BT_3756 – Transcriptional regulator, Bacteroides thetaiotaomicron

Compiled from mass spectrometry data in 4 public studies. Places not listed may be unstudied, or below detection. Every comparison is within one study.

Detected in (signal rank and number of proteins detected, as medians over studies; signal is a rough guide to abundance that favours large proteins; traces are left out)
cultured cells; no. 680 of 1900 (4 studies, 370 to 980)
cultured cells (Bacteroides thetaiotaomicron with Agathobacter rectalis); no. 700 of 2000 (1 study)

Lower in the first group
whole cells of Bacteroides thetaiotaomicron VPI-5482 | BT1221 (G6PDH) deletion vs wild type | 1.7-fold (n=6)
whole cells of Bacteroides thetaiotaomicron VPI-5482 | rokA (glucokinase) deletion vs wild type | 1.6-fold (n=5)
whole cells of Bacteroides thetaiotaomicron VPI-5482 | rokA deletion in ppGpp0 background vs ppGpp0 alone | 1.6-fold (n=6)